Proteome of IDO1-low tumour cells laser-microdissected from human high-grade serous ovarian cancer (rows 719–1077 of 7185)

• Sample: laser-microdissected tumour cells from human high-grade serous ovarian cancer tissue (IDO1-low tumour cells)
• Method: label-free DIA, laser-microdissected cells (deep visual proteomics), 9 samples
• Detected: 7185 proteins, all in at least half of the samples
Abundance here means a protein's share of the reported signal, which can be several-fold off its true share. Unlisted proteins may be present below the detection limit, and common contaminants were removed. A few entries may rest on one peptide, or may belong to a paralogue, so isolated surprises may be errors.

PROS1 (Isoform of P07225, Vitamin K-dependent protein S): 250 ppm; CIRBP (Cold-inducible RNA-binding protein): 250 ppm; GFUS (GDP-L-fucose synthase): 250 ppm; TIMM23 (Mitochondrial import inner membrane translocase subunit Tim23): 250 ppm; RPL17 (Large ribosomal subunit protein uL22): 250 ppm; GOLGB1 (Golgin subfamily B member 1): 250 ppm; NDUFA13 (NADH dehydrogenase [ubiquinone] 1 alpha subcomplex subunit 13): 250 ppm; OGDH (2-oxoglutarate dehydrogenase complex component E1): 250 ppm; PSMC5 (26S proteasome regulatory subunit 8): 250 ppm; UGDH (UDP-glucose 6-dehydrogenase): 250 ppm; CAT (Catalase): 250 ppm; MYH10 (Myosin-10): 250 ppm; ERGIC1 (Endoplasmic reticulum-Golgi intermediate compartment protein 1): 250 ppm.
SLIRP (SRA stem-loop-interacting RNA-binding protein, mitochondrial): 250 ppm; TNPO1 (Transportin-1): 250 ppm; MCM3 (DNA replication licensing factor MCM3): 250 ppm; TXNDC5 (Thioredoxin domain-containing protein 5): 250 ppm; EIF2S1 (Eukaryotic translation initiation factor 2 subunit 1): 240 ppm; DDX23 (Probable ATP-dependent RNA helicase DDX23): 240 ppm; CYRIB (CYFIP-related Rac1 interactor B): 240 ppm; DAD1 (Dolichyl-diphosphooligosaccharide--protein glycosyltransferase subunit DAD1): 240 ppm; TARDBP (TAR DNA-binding protein 43): 240 ppm; ESRP1 (Epithelial splicing regulatory protein 1): 240 ppm; GSTK1 (Glutathione S-transferase kappa 1): 240 ppm; GSS (Glutathione synthetase): 240 ppm; PCNA (Proliferating cell nuclear antigen): 240 ppm.
SAFB (Scaffold attachment factor B1): 240 ppm; MTDH (Protein LYRIC): 240 ppm; ORM1 (Alpha-1-acid glycoprotein 1): 240 ppm; FKBP4 (Peptidyl-prolyl cis-trans isomerase FKBP4): 240 ppm; DSTN (Destrin): 240 ppm; OLA1 (Obg-like ATPase 1): 240 ppm; CD47 (Leukocyte surface antigen CD47): 240 ppm; TXNL1 (Thioredoxin-like protein 1): 240 ppm; NHP2 (H/ACA ribonucleoprotein complex subunit 2): 240 ppm; SLC25A1 (Tricarboxylate transport protein, mitochondrial): 240 ppm; SRRT (Serrate RNA effector molecule homolog): 240 ppm; RAB10 (Ras-related protein Rab-10): 240 ppm; WARS1 (Tryptophan--tRNA ligase, cytoplasmic): 240 ppm.
KCTD12 (BTB/POZ domain-containing protein KCTD12): 240 ppm; SNRNP40 (U5 small nuclear ribonucleoprotein 40 kDa protein): 240 ppm; DLAT (Dihydrolipoyllysine-residue acetyltransferase component of pyruvate dehydrogenase complex, mitochondrial): 240 ppm; COPB1 (Coatomer subunit beta): 230 ppm; PSMB7 (Proteasome subunit beta type-7): 230 ppm; SERPINA3 (Alpha-1-antichymotrypsin): 230 ppm; MCM7 (DNA replication licensing factor MCM7): 230 ppm; TPM1 (Tropomyosin alpha-1 chain): 230 ppm; NCCRP1 (F-box only protein 50): 230 ppm; FAM98B (Protein FAM98B): 230 ppm; EDF1 (Endothelial differentiation-related factor 1): 230 ppm; CPNE3 (Copine-3): 230 ppm; PGAM1 (Phosphoglycerate mutase 1): 230 ppm.
RPS27 (Small ribosomal subunit protein eS27): 230 ppm; TM9SF4 (Transmembrane 9 superfamily member 4): 230 ppm; TARS1 (Threonine--tRNA ligase 1, cytoplasmic): 230 ppm; AKR1B1 (Aldo-keto reductase family 1 member B1): 230 ppm; EIF3K (Eukaryotic translation initiation factor 3 subunit K): 230 ppm; NAGK (N-acetyl-D-glucosamine kinase): 230 ppm; PRKAR2A (cAMP-dependent protein kinase type II-alpha regulatory subunit): 230 ppm; MUC1 (Mucin-1): 230 ppm; TBCA (Tubulin-specific chaperone A): 230 ppm; DNM1L (Dynamin-1-like protein): 230 ppm; SMC1A (Structural maintenance of chromosomes protein 1A): 230 ppm; GRHPR (Glyoxylate reductase/hydroxypyruvate reductase): 230 ppm; TOP2B (DNA topoisomerase 2-beta): 230 ppm.
STT3A (Dolichyl-diphosphooligosaccharide--protein glycosyltransferase subunit STT3A): 230 ppm; SMARCA4 (SWI/SNF-related matrix-associated actin-dependent regulator of chromatin subfamily A member 4): 230 ppm; RAB1A (Ras-related protein Rab-1A): 230 ppm; TMED5 (Transmembrane emp24 domain-containing protein 5): 230 ppm; TMED4 (Transmembrane emp24 domain-containing protein 4): 230 ppm; ETFA (Electron transfer flavoprotein subunit alpha, mitochondrial): 230 ppm; IGHA1 (Immunoglobulin heavy constant alpha 1): 220 ppm; ANXA6 (Annexin A6): 220 ppm; RBM8A (RNA-binding protein 8A): 220 ppm; LRRC59 (Leucine-rich repeat-containing protein 59): 220 ppm; TPD52L2 (Tumor protein D54): 220 ppm; CDC42 (Cell division control protein 42 homolog): 220 ppm; TPR (Nucleoprotein TPR): 220 ppm.
NUTF2 (Nuclear transport factor 2): 220 ppm; FN1 (Fibronectin): 220 ppm; CLU (Clusterin): 220 ppm; BST2 (Bone marrow stromal antigen 2): 220 ppm; PFKM (ATP-dependent 6-phosphofructokinase, muscle type): 220 ppm; MYEF2 (Isoform of Q9P2K5, Myelin expression factor 2): 220 ppm; POLR2A (DNA-directed RNA polymerase II subunit RPB1): 220 ppm; FAM50A (Protein FAM50A): 220 ppm; PABPC4 (Polyadenylate-binding protein 4): 220 ppm; CBX4 (E3 SUMO-protein ligase CBX4): 220 ppm; MYL12B/MYL12A (Myosin regulatory light chain 12B): 220 ppm; ANXA7 (Annexin A7): 220 ppm; DERL1 (Derlin-1): 220 ppm.
AK4 (Adenylate kinase 4, mitochondrial): 220 ppm; HMGN3 (High mobility group nucleosome-binding domain-containing protein 3): 220 ppm; ACADVL (Very long-chain specific acyl-CoA dehydrogenase, mitochondrial): 220 ppm; MAPK1 (Mitogen-activated protein kinase 1): 220 ppm; RPS24 (Small ribosomal subunit protein eS24): 220 ppm; WDR12 (Ribosome biogenesis protein WDR12): 220 ppm; COX7A2 (Cytochrome c oxidase subunit 7A2, mitochondrial): 220 ppm; SMARCA5 (SWI/SNF-related matrix-associated actin-dependent regulator of chromatin subfamily A member 5): 220 ppm; TOP1 (DNA topoisomerase 1): 220 ppm; SNCG (Gamma-synuclein): 220 ppm; TKFC (Triokinase/FMN cyclase): 220 ppm; KPNA2 (Importin subunit alpha-1): 220 ppm; DDX27 (Probable ATP-dependent RNA helicase DDX27): 220 ppm.
RPA1 (Replication protein A 70 kDa DNA-binding subunit): 220 ppm; ARCN1 (Coatomer subunit delta): 220 ppm; PSMB2 (Proteasome subunit beta type-2): 220 ppm; COPB2 (Coatomer subunit beta'): 220 ppm; HPRT1 (Hypoxanthine-guanine phosphoribosyltransferase): 220 ppm; DENND1A (DENN domain-containing protein 1A): 220 ppm; AFG3L2 (Mitochondrial inner membrane m-AAA protease component AFG3L2): 220 ppm; ARPC2 (Actin-related protein 2/3 complex subunit 2): 210 ppm; PSMD7 (26S proteasome non-ATPase regulatory subunit 7): 210 ppm; PCYOX1 (Prenylcysteine oxidase 1): 210 ppm; MCM2 (DNA replication licensing factor MCM2): 210 ppm; NIT2 (Omega-amidase NIT2): 210 ppm; SERPING1 (Plasma protease C1 inhibitor): 210 ppm.
PPA2 (Inorganic pyrophosphatase 2, mitochondrial): 210 ppm; CMPK1 (UMP-CMP kinase): 210 ppm; TCERG1 (Transcription elongation regulator 1): 210 ppm; TMA7 (Translation machinery-associated protein 7): 210 ppm; CHCHD3 (MICOS complex subunit MIC19): 210 ppm; ARPC1B (Actin-related protein 2/3 complex subunit 1B): 210 ppm; VPS4B (Vacuolar protein sorting-associated protein 4B): 210 ppm; SDHB (Succinate dehydrogenase [ubiquinone] iron-sulfur subunit, mitochondrial): 210 ppm; PSMC3 (26S proteasome regulatory subunit 6A): 210 ppm; ALYREF (THO complex subunit 4): 210 ppm; SUN1 (SUN domain-containing protein 1): 210 ppm; RPS23 (Small ribosomal subunit protein uS12): 210 ppm; PSMD3 (26S proteasome non-ATPase regulatory subunit 3): 210 ppm.
AIP (AH receptor-interacting protein): 210 ppm; SF1 (Splicing factor 1): 210 ppm; EPB41L1 (Band 4.1-like protein 1): 210 ppm; PLPBP (Pyridoxal phosphate homeostasis protein): 210 ppm; MYBBP1A (Myb-binding protein 1A): 210 ppm; TXNDC12 (Thioredoxin domain-containing protein 12): 210 ppm; DDX3X (ATP-dependent RNA helicase DDX3X): 210 ppm; TMX1 (Thioredoxin-related transmembrane protein 1): 210 ppm; MYH14 (Myosin-14): 210 ppm; FARSB (Phenylalanine--tRNA ligase beta subunit): 210 ppm; C11orf54 (Ester hydrolase C11orf54): 210 ppm; FH (Fumarate hydratase, mitochondrial): 210 ppm; NUDCD1 (NudC domain-containing protein 1): 210 ppm.
LAMP2 (Lysosome-associated membrane glycoprotein 2): 210 ppm; ALDH5A1 (Succinate-semialdehyde dehydrogenase, mitochondrial): 210 ppm; SNRPB2 (U2 small nuclear ribonucleoprotein B''): 210 ppm; TSTD1 (Thiosulfate:glutathione sulfurtransferase): 210 ppm; NDUFV2 (NADH dehydrogenase [ubiquinone] flavoprotein 2, mitochondrial): 210 ppm; RPL27 (Large ribosomal subunit protein eL27): 210 ppm; UBE2L6 (Ubiquitin/ISG15-conjugating enzyme E2 L6): 210 ppm; EIF2S3 (Eukaryotic translation initiation factor 2 subunit 3): 210 ppm; LTA4H (Leukotriene A-4 hydrolase): 200 ppm; PSMA6 (Proteasome subunit alpha type-6): 200 ppm; NOP2 (28S rRNA (cytosine(4447)-C(5))-methyltransferase): 200 ppm; NSF (Vesicle-fusing ATPase): 200 ppm; JPT2 (Jupiter microtubule associated homolog 2): 200 ppm.
DLD (Dihydrolipoyl dehydrogenase, mitochondrial): 200 ppm; SUCLG1 (Succinate--CoA ligase [ADP/GDP-forming] subunit alpha, mitochondrial): 200 ppm; RAD50 (DNA repair protein RAD50): 200 ppm; RPS12 (Small ribosomal subunit protein eS12): 200 ppm; MSH2 (DNA mismatch repair protein Msh2): 200 ppm; STOML2 (Stomatin-like protein 2, mitochondrial): 200 ppm; HNRNPH2 (Heterogeneous nuclear ribonucleoprotein H2): 200 ppm; CAP1 (Adenylyl cyclase-associated protein 1): 200 ppm; MTHFD1 (C-1-tetrahydrofolate synthase, cytoplasmic): 200 ppm; UPF1 (Regulator of nonsense transcripts 1): 200 ppm; UBE2D3/UBE2D2 (Ubiquitin-conjugating enzyme E2 D3): 200 ppm; SEC11A (Signal peptidase complex catalytic subunit SEC11A): 200 ppm; PSAT1 (Phosphoserine aminotransferase): 200 ppm.
DDX50 (ATP-dependent RNA helicase DDX50): 200 ppm; PPP1CB (Serine/threonine-protein phosphatase PP1-beta catalytic subunit): 200 ppm; TXNDC17 (Thioredoxin domain-containing protein 17): 200 ppm; PCBD1 (Pterin-4-alpha-carbinolamine dehydratase): 200 ppm; PPIE (Peptidyl-prolyl cis-trans isomerase E): 200 ppm; KIAA1217 (Sickle tail protein homolog): 200 ppm; G3BP1 (Ras GTPase-activating protein-binding protein 1): 200 ppm; PSMD11 (26S proteasome non-ATPase regulatory subunit 11): 200 ppm; COX20 (Cytochrome c oxidase assembly protein COX20, mitochondrial): 200 ppm, seen in 7 of 9; CSNK2A1 (Casein kinase II subunit alpha): 200 ppm; EFTUD2 (116 kDa U5 small nuclear ribonucleoprotein component): 200 ppm; ITGB6 (Integrin beta-6): 200 ppm; C1QBP (Complement component 1 Q subcomponent-binding protein, mitochondrial): 200 ppm.
EIF5 (Eukaryotic translation initiation factor 5): 200 ppm; CYC1 (Cytochrome c1, heme protein, mitochondrial): 200 ppm; DDRGK1 (DDRGK domain-containing protein 1): 200 ppm; NDUFA4 (Cytochrome c oxidase subunit NDUFA4): 200 ppm; TFRC (Transferrin receptor protein 1): 190 ppm; IMPA1 (Inositol monophosphatase 1): 190 ppm; EPRS1 (Bifunctional glutamate/proline--tRNA ligase): 190 ppm; KIF5B (Kinesin-1 heavy chain): 190 ppm; TSPAN3 (Tetraspanin-3): 190 ppm, seen in 8 of 9; SF3B6 (Splicing factor 3B subunit 6): 190 ppm; SARS1 (Serine--tRNA ligase, cytoplasmic): 190 ppm; LONP1 (Lon protease homolog, mitochondrial): 190 ppm; SNX4 (Sorting nexin-4): 190 ppm.
TBCB (Tubulin-folding cofactor B): 190 ppm; MEPCE (7SK snRNA methylphosphate capping enzyme): 190 ppm; ITGB1 (Integrin beta-1): 190 ppm; POR (NADPH--cytochrome P450 reductase): 190 ppm; NANS (N-acetylneuraminate-9-phosphate synthase): 190 ppm; MRPS2 (Small ribosomal subunit protein uS2m): 190 ppm; UBTF (Nucleolar transcription factor 1): 190 ppm; UBE2M (NEDD8-conjugating enzyme Ubc12): 190 ppm; MAGED2 (Melanoma-associated antigen D2): 190 ppm; CLIC4 (Chloride intracellular channel protein 4): 190 ppm; CISD2 (CDGSH iron-sulfur domain-containing protein 2): 190 ppm; AP2S1 (AP-2 complex subunit sigma): 190 ppm; PITRM1 (Presequence protease, mitochondrial): 190 ppm.
MSH6 (DNA mismatch repair protein Msh6): 190 ppm; SKP1 (S-phase kinase-associated protein 1): 190 ppm; DNM2 (Dynamin-2): 190 ppm; PHF5A (PHD finger-like domain-containing protein 5A): 190 ppm; PMVK (Phosphomevalonate kinase): 190 ppm; ARPC5 (Actin-related protein 2/3 complex subunit 5): 190 ppm; CDH1 (Cadherin-1): 190 ppm; SAE1 (SUMO-activating enzyme subunit 1): 190 ppm; EPPK1 (Epiplakin): 190 ppm; TOMM22 (Mitochondrial import receptor subunit TOM22 homolog): 190 ppm; SERPINC1 (Antithrombin-III): 190 ppm; TP53I3 (Quinone oxidoreductase PIG3): 190 ppm; NDUFS3 (NADH dehydrogenase [ubiquinone] iron-sulfur protein 3, mitochondrial): 190 ppm.
RBM4B (RNA-binding protein 4B): 190 ppm; LYPLA2 (Acyl-protein thioesterase 2): 190 ppm; LSM6 (U6 snRNA-associated Sm-like protein LSm6): 190 ppm; NRAS (GTPase NRas): 190 ppm; NUP153 (Nuclear pore complex protein Nup153): 190 ppm; PDHB (Pyruvate dehydrogenase E1 component subunit beta, mitochondrial): 190 ppm; CP (Ceruloplasmin): 190 ppm; WBP11 (WW domain-binding protein 11): 190 ppm; SLC25A13 (Electrogenic aspartate/glutamate antiporter SLC25A13, mitochondrial): 190 ppm; GNL3 (Guanine nucleotide-binding protein-like 3): 190 ppm; USP7 (Ubiquitin carboxyl-terminal hydrolase 7): 190 ppm; IGHG2 (Immunoglobulin heavy constant gamma 2): 190 ppm; BRIX1 (Ribosome biogenesis protein BRX1 homolog): 190 ppm.
GLRX3 (Glutaredoxin-3): 180 ppm; FTL (Ferritin light chain): 180 ppm; CTNNB1 (Catenin beta-1): 180 ppm; TOMM20 (Mitochondrial import receptor subunit TOM20 homolog): 180 ppm; PRPF6 (Pre-mRNA-processing factor 6): 180 ppm; NDUFS1 (NADH-ubiquinone oxidoreductase 75 kDa subunit, mitochondrial): 180 ppm; SART3 (Spliceosome associated factor 3, U4/U6 recycling protein): 180 ppm; PSMB3 (Proteasome subunit beta type-3): 180 ppm; GFPT1 (Glutamine--fructose-6-phosphate aminotransferase [isomerizing] 1): 180 ppm; DNAJB11 (DnaJ homolog subfamily B member 11): 180 ppm; NAT10 (RNA cytidine acetyltransferase): 180 ppm; MAGT1 (Dolichyl-diphosphooligosaccharide--protein glycosyltransferase subunit MAGT1): 180 ppm; G6PD (Glucose-6-phosphate 1-dehydrogenase): 180 ppm.
EIF3D (Eukaryotic translation initiation factor 3 subunit D): 180 ppm; CUL4B (Cullin-4B): 180 ppm; NUCB1 (Nucleobindin-1): 180 ppm; PSMC4 (26S proteasome regulatory subunit 6B): 180 ppm; AARS1 (Alanine--tRNA ligase, cytoplasmic): 180 ppm; HARS1 (Histidine--tRNA ligase, cytoplasmic): 180 ppm; MAPRE1 (Microtubule-associated protein RP/EB family member 1): 180 ppm; TRA2A (Transformer-2 protein homolog alpha): 180 ppm; SF3B4 (Splicing factor 3B subunit 4): 180 ppm; RAD23A (UV excision repair protein RAD23 homolog A): 180 ppm; CORO1B (Coronin-1B): 180 ppm; RANBP2 (E3 SUMO-protein ligase RanBP2): 180 ppm; BCKDHA (2-oxoisovalerate dehydrogenase subunit alpha, mitochondrial): 180 ppm.
EBNA1BP2 (Probable rRNA-processing protein EBP2): 180 ppm; CYB5B (Cytochrome b5 type B): 180 ppm; EIF3F (Eukaryotic translation initiation factor 3 subunit F): 180 ppm; TYMP (Thymidine phosphorylase): 180 ppm; DNPEP (Aspartyl aminopeptidase): 180 ppm; TSN (Translin): 180 ppm; PYCR3 (Pyrroline-5-carboxylate reductase 3): 180 ppm; PRKAA1 (5'-AMP-activated protein kinase catalytic subunit alpha-1): 180 ppm; NAPRT (Nicotinate phosphoribosyltransferase): 180 ppm; RBM10 (RNA-binding protein 10): 180 ppm; GLYR1 (Cytokine-like nuclear factor N-PAC): 180 ppm; SAMM50 (Sorting and assembly machinery component 50 homolog): 180 ppm; MRPL3 (Large ribosomal subunit protein uL3m): 180 ppm.
DDX42 (ATP-dependent RNA helicase DDX42): 180 ppm; CTBP2 (C-terminal-binding protein 2): 180 ppm; TRIQK (Triple QxxK/R motif-containing protein): 180 ppm, seen in 8 of 9; RPL36AL (Ribosomal protein eL42-like): 180 ppm; CAPN2 (Calpain-2 catalytic subunit): 180 ppm; SFXN1 (Sideroflexin-1): 180 ppm; ETF1 (Eukaryotic peptide chain release factor subunit 1): 180 ppm; CNOT3 (CCR4-NOT transcription complex subunit 3): 180 ppm; GGCT (Gamma-glutamylcyclotransferase): 180 ppm; ATP6AP2 (Renin receptor): 180 ppm; SPTBN2 (Spectrin beta chain, non-erythrocytic 2): 180 ppm; CAD (Multifunctional protein CAD): 180 ppm; NUP88 (Nuclear pore complex protein Nup88): 180 ppm.
CDC5L (Cell division cycle 5-like protein): 180 ppm; PAPSS1 (Bifunctional 3'-phosphoadenosine 5'-phosphosulfate synthase 1): 180 ppm; CBX3 (Chromobox protein homolog 3): 180 ppm; MRPL12 (Large ribosomal subunit protein bL12m): 180 ppm; ATP6V1A (V-type proton ATPase catalytic subunit A): 180 ppm; SEPTIN2 (Septin-2): 180 ppm; LRRC47 (Leucine-rich repeat-containing protein 47): 180 ppm; ACTG1 (Isoform of P63261, Actin, cytoplasmic 2): 180 ppm; VAMP5 (Vesicle-associated membrane protein 5): 180 ppm, seen in 6 of 9; KPNA4 (Importin subunit alpha-3): 180 ppm; PPL (Periplakin): 180 ppm; ARL1 (ADP-ribosylation factor-like protein 1): 180 ppm; NACC1 (Nucleus accumbens-associated protein 1): 170 ppm.
SF3A2 (Splicing factor 3A subunit 2): 170 ppm; GALK1 (Galactokinase): 170 ppm; RRS1 (Ribosome biogenesis regulatory protein homolog): 170 ppm; COL12A1 (Collagen alpha-1(XII) chain): 170 ppm; PFKP (ATP-dependent 6-phosphofructokinase, platelet type): 170 ppm; DCXR (L-xylulose reductase): 170 ppm; ITGA3 (Integrin alpha-3): 170 ppm; ADD1 (Alpha-adducin): 170 ppm; RNPS1 (RNA-binding protein with serine-rich domain 1): 170 ppm; MCM4 (DNA replication licensing factor MCM4): 170 ppm; RCN2 (Reticulocalbin-2): 170 ppm; IGLC2/IGLC3 (Immunoglobulin lambda constant 2): 170 ppm; MX1 (Interferon-induced GTP-binding protein Mx1): 170 ppm.
GNA13 (Guanine nucleotide-binding protein subunit alpha-13): 170 ppm; PRPF40A (Pre-mRNA-processing factor 40 homolog A): 170 ppm; TAGLN (Transgelin): 170 ppm; MTA2 (Metastasis-associated protein MTA2): 170 ppm; CYFIP1 (Cytoplasmic FMR1-interacting protein 1): 170 ppm; UBR4 (E3 ubiquitin-protein ligase UBR4): 170 ppm; C11orf68 (UPF0696 protein C11orf68): 170 ppm; SUCLG2 (Succinate--CoA ligase [GDP-forming] subunit beta, mitochondrial): 170 ppm; RPL10 (Large ribosomal subunit protein uL16): 170 ppm; HSPH1 (Heat shock protein 105 kDa): 170 ppm; UFL1 (E3 UFM1-protein ligase 1): 170 ppm; ESYT1 (Extended synaptotagmin-1): 170 ppm; CALD1 (Caldesmon): 170 ppm.
HLA-B (HLA class I histocompatibility antigen, B alpha chain): 170 ppm; EIF3B (Eukaryotic translation initiation factor 3 subunit B): 170 ppm; BZW2 (eIF5-mimic protein 1): 170 ppm; PSMD2 (26S proteasome non-ATPase regulatory subunit 2): 170 ppm; EIF4E (Eukaryotic translation initiation factor 4E): 170 ppm; MCM6 (DNA replication licensing factor MCM6): 170 ppm; PSMD5 (26S proteasome non-ATPase regulatory subunit 5): 170 ppm; SRM (Spermidine synthase): 170 ppm; PKP2 (Plakophilin-2): 170 ppm; ELOB (Elongin-B): 170 ppm; MESD (LRP chaperone MESD): 170 ppm; LHPP (Phospholysine phosphohistidine inorganic pyrophosphate phosphatase): 170 ppm; GOT1 (Aspartate aminotransferase, cytoplasmic): 170 ppm.
TMEM33 (Transmembrane protein 33): 170 ppm; RPL36 (Large ribosomal subunit protein eL36): 170 ppm; LGALS7 (Galectin-7): 170 ppm; CCAR1 (Cell division cycle and apoptosis regulator protein 1): 170 ppm; RPL36A (Large ribosomal subunit protein eL42): 170 ppm; GALNT2 (Polypeptide N-acetylgalactosaminyltransferase 2): 160 ppm; POLR2B (DNA-directed RNA polymerase II subunit RPB2): 160 ppm; VTA1 (Vacuolar protein sorting-associated protein VTA1 homolog): 160 ppm; DSG2 (Desmoglein-2): 160 ppm; RABL3 (Rab-like protein 3): 160 ppm; QARS1 (Glutamine--tRNA ligase): 160 ppm; NUDC (Nuclear migration protein nudC): 160 ppm; VAT1 (Synaptic vesicle membrane protein VAT-1 homolog): 160 ppm.
MKI67 (Proliferation marker protein Ki-67): 160 ppm; RPS21 (Small ribosomal subunit protein eS21): 160 ppm; ATP6V1E1 (V-type proton ATPase subunit E 1): 160 ppm; SERPINB1 (Leukocyte elastase inhibitor): 160 ppm; MCCC2 (Methylcrotonoyl-CoA carboxylase beta chain, mitochondrial): 160 ppm; HSPA2 (Heat shock-related 70 kDa protein 2): 160 ppm; CBR3 (Carbonyl reductase [NADPH] 3): 160 ppm; CARM1 (Histone-arginine methyltransferase CARM1): 160 ppm.